**A0A287WXF2, Ribosomal_S13_N domain-containing protein, Hordeum vulgare**

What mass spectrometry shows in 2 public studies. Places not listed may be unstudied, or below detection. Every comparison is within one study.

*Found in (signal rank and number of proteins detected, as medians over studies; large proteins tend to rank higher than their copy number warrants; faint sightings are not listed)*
root [no. 130 of 1900 (1 study)]
shoot [no. 210 of 1800 (1 study)]
root tip [no. 640 of 3900 (1 study)]

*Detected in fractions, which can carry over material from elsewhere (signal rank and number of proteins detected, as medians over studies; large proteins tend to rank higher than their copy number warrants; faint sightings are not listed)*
root tip, chromosome-depleted fraction [no. 250 of 4200 (1 study)]
root tip, chromosomes [no. 500 of 3400 (1 study)]